# Polar metabolites and lipids in plasma of unstressed male Sprague-Dawley rats (HILIC, positive ion mode)

Heparinised plasma was taken from healthy male Sprague-Dawley rats that served as unstressed controls in a chronic stress study and received saline by stomach tube for a week. Metabolites were measured by targeted HILIC tandem mass spectrometry in positive ion mode, which suits amino acids, amines, acylcarnitines, phosphatidylcholines and ceramides.

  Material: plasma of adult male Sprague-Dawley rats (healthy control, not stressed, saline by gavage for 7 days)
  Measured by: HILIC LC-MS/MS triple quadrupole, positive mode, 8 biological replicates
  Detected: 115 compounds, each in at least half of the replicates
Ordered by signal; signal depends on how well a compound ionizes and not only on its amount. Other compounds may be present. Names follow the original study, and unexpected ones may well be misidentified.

rank,compound
1,Creatine
2,Leucine
3,Acetylcarnitine
4,Glutamine
5,Pipecolic acid
6,Lysine
7,Dimethylglycine
8,Nicotinamide
9,Tryptophan
10,CAR 3:0
11,CAR 5:0
12,Sarcosine
13,Urea
14,Alanine
15,Phenylalanine
16,LPC 16:0
17,Cytidine
18,Glycerophosphocholine
19,Nicotinamide N-oxide
20,Methionine
21,Carnitine
22,CAR 5:0;O
23,CAR 4:0
24,CAR 18:1
25,Adenosine
26,CAR 3:0;DC
27,PC 18:0/18:2
28,PC 16:0/16:0
29,CAR 18:2
30,Histidine
31,Cer 18:1;O2/24:1
32,PC 16:0/18:1
33,PC 16:0/18:2
34,1-Methylhistidine
35,Cholesterol
36,Glutamic acid
37,CAR 18:0
38,CAR 14:0
39,1-Methyladenosine
40,5-Hydroxyindoleacetic acid
41,Serine
42,PC 16:0/20:4
43,Ethanolamine
44,Cer 18:1;O2/24:2
45,Cer 18:1;O2/25:0
46,Phosphorylcholine
47,Cysteamine
48,Suberylcarnitine
49,Cer 18:1;O2/24:0
50,CAR 12:0
51,AMP
52,Normetanephrine
53,N-alpha-Acetylarginine
54,Indole
55,Glutarylcarnitine
56,PC 16:0/22:6
57,Vitamin K2
58,Choline
59,Tyrosine
60,Serotonin
61,Adenine
62,Homoarginine
63,CAR 12:1
64,7-Ketocholesterol
65,Valine
66,Metanephrine
67,alpha-Tocopherol
68,Hydroxykynurenine
69,Biotin
70,Asparagine
71,Cer 18:1;O2/23:0
72,Cer 18:1;O2/22:0
73,Carnosine
74,Corticosterone
75,PC O-36:4
76,Cer 18:1;O2/22:0;O
77,CAR 12:0;O
78,Cer 18:1;O2/18:0
79,Purine
80,Saccharopine
81,N-Oleoylethanolamine
82,Kynurenine
83,CAR 16:0
84,Methionine sulfoxide
85,Glycine
86,Thiamine
87,Epinephrine
88,Dopamine
89,Testosterone
90,Norepinephrine
91,Histidinol
92,Ornithine
93,Hex2Cer 18:1;O2/16:0
94,Spermidine
95,GlcCer 18:1;O2/16:0
96,MG 20:4
97,Melatonin
98,1-Methyladenine
99,Riboflavin
100,Cysteine
101,8-Hydroxydeoxyguanosine
102,Retinal
103,PC O-40:6
104,Cysteine-S-sulfate
105,Cortisol
106,5-Methyltetrahydrofolic acid
107,Hypotaurine
108,Hex3Cer 18:1;O2/16:0
109,Retinol
110,GABA
111,CoQ9
112,Hex2Cer 18:1;O2/24:1
113,Ubiquinol-9
114,Glutathione disulfide
115,S-Adenosylmethionine

Creatine, amino acids such as leucine, glutamine and lysine, and short-chain acylcarnitines give the strongest signals.